Title: Lys-Phe

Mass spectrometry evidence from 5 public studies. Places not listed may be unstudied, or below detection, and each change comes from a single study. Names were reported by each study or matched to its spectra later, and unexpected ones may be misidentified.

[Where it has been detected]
- cultured cells (Eggerthella lenta): 1 study
- cultured cells (Fusobacterium nucleatum): 1 study
- jejunum lumen (Homo sapiens): 1 study
- A549 cells (Homo sapiens): 1 study
- A549 cells (Homo sapiens with Rickettsia parkeri): 1 study
- cecal contents (Mus musculus with Eggerthella lenta): 1 study
- large intestine contents (Mus musculus): 1 study
- large intestine contents (Mus musculus with Eggerthella lenta): 1 study
- small intestine contents (Mus musculus): 1 study
- small intestine contents (Mus musculus with Eggerthella lenta): 1 study
- small intestine lumen (microbial community with Homo sapiens): 1 study
- stool (microbial community with Homo sapiens): 1 study

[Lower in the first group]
- anaerobic liquid cultures of Eggerthella lenta (cells and medium) | 48 h vs 6 h of growth in BHI-R medium | 2.2-fold (n=3)
- anaerobic liquid cultures of Eggerthella lenta (cells and medium) | 48 h vs 6 h of growth in CHG-R medium | 3.3-fold (n=3)
- anaerobic liquid cultures of Eggerthella lenta (cells and medium) | 48 h vs 6 h of growth in Mega-R medium | 2.1-fold (n=3)